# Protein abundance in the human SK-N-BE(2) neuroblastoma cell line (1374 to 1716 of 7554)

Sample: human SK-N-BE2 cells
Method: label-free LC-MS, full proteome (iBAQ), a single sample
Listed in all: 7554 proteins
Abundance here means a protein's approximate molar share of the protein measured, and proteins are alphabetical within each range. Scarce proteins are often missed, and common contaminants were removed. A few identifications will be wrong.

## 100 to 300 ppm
AARSD1
ABHD14B
ABRAXAS2
ACACA
ACAT2
ACOT1/ACOT2
ACSL4
ADISSP
AHCYL1
AIP
AK3
AP2A1
AP2S1
AP3B1
ARFGAP2
ARL2
ATF1/CREM
BANF1
CAPNS1
CARM1
CASP3
CD81
CDIPT
CDK5RAP3
CHCHD2/CHCHD2P9
CMSS1
COLEC11
COQ8A
CPT1A
CRKL
CSNK2A2
CSTF2
CYC1
DCTD
DPM1
EMG1
ERGIC3
FAF1
GATAD2B
GRB2
GRSF1
H1-3
H3BN98 – 40S ribosomal protein S15a
HMBS
HMGN1
IDI1
IFT27
IMPA1
KIF21A
KPNA1
LMNB2
LYN
LYPLAL1
ME2
METTL1
MRPL18
MRPS18A
MRPS30
MSH2
MTHFD1L
NAXE
NCKAP1
NDUFAF3
NDUFB3
NDUFS3
NGDN
NOP10
NTPCR
OXCT1
PAFAH1B3
PC
PDGFRB
PDS5A
PFDN4
PLOD3
POLE3
POLR1D
POLR2L
PPP2R5D
PPP2R5E
PRKAR2A
PRPSAP1
PTPA
PYGL
RAB35
RAP2C
RBM17
RTN1
SACM1L
SAMM50
SCFD1
SEC13
SERPINH1
SLC7A1
SNRNP200
STK24
STOM
STXBP1
SUMO3
SURF4
SYT1
TBRG4
THUMPD3
TMEM230
TOMM34
TRIM25
TRIP13
TSG101
TUBB6
UBE2G2
UBE2O
UBQLN2
UBTF
USP10
VPS26B
VPS29
YKT6
ZNF207
ZNRD2
ZRANB2

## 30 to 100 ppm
AAMDC
ACADVL
ACSL1
ACSL3
ADD1
AFG2A
AGPAT2
ALDH4A1
APEH
ARMC1
ASF1B
ASPH
ATG3
ATP6V1G1
BAX
BRK1
CAB39
CAPZA2
CD59
CDK12
CDKN2AIP
CELF1
CEP170
CHGA
CLTA
COPE
COPS3
COPS7A
CORO1B
CPPED1
CTNNA1
CUL3
CYBA
DAP3
DCK
DCTN4
DCUN1D1
DCUN1D5
DCXR
DDX18
DDX23
DHPS
DNMT1
DNPEP
DPYSL5
DUSP3
DYNLL1
EBP
EDC4
EEFSEC
EFHD2
EIF1AD
EIF2B3
EIF3G
ELMOD2
EMC4
EMILIN1
ENOPH1
ENY2
EPB41
EPS15L1
ESYT1
ESYT2
EXOSC9
FAM120A
FAM3C
FIP1L1
FOXK1
FTL
GAPVD1
GCDH
GDAP1
GFUS
GLIPR2
GLRX5
GNAI1
GNAI3
GNG2
GNL1
GNL3
GNPNAT1
GNS
GRK2
GTF2A2
GYG1
HAGH
HBS1L
HDAC2
HEBP2
HGS
HK2
HMGA1
HSPA4L
HTATIP2
IK
KIF2A
KLC1
KPNA6
KYAT3
LBR
LGALS3BP
LIN7C
LNPK
LUC7L3
LYSMD2
MAPK3
MBNL1
MCCC2
MMAB
MMS19
MOGS
MRE11
MRPL1
MRPL22
MRPL37
MRPL38
MRPL45
MRPL57
MRPL9
MRPS17
MRPS22
MRPS34
MRPS9
MSRB2
MT-ND4
MTREX
MVD
NCAPH
NDUFA8
NDUFB1
NDUFB7
NDUFB8
NDUFS7
NDUFS8
NEFL
NELFA
NES
NIPSNAP2
NME3
NOMO2/NOMO3
NOP2
NRCAM
NSDHL
NT5DC2
NUDCD1
NUP155
NUP62
OCIAD1
OSTC
P3H1
PAIP1
PAPSS1
PDE12
PDIA5
PFKL
PGAM5
PICALM
POLDIP3
POLR1C
POLR1E
POP1
POR
PPP1CB
PPP1R8
PPP2CA
PPP6C
PRPF38B
PRPF8
PRRC2C
PSENEN
PSMD14
PSMD5
PSMF1
PTCD3
PTPN6
PUM1
PVR
PYGB
RAB3D
RAB8B
RAE1
RAF1
RALY
RBBP4
RBM26
RFTN1
RNF214
RPP25
RTCA
S100A10
SCARB1
SCCPDH
SEC62
SMARCA5
SMNDC1
SNRNP27
SNRPC
SPC24
SRPK1
SRRT
STAT3
STAU1
SUMF2
SYNGR1
SYNPO2
SYP
TCOF1
TMA16
TMED5
TOP2B
TP53I3
TSFM
TTYH3
TXNL1
UBA3
UBE2E1
USP7
VASP
VPS18
WASL
WBP11
WBP2
ZYX